M0RA79 (Ig-like domain-containing protein), Rattus norvegicus

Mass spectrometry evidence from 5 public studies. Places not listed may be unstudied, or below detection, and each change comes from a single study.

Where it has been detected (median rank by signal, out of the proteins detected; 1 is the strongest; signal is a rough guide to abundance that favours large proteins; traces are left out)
* cerebrospinal fluid — no. 120 of 990 (1 study)
* saliva — no. 100 of 360 (1 study)
* heart left ventricle — no. 2200 of 3400 (1 study)
* heart — no. 3900 of 6700 (1 study)
* neurointermediate lobe of pituitary — no. 4900 of 7800 (1 study)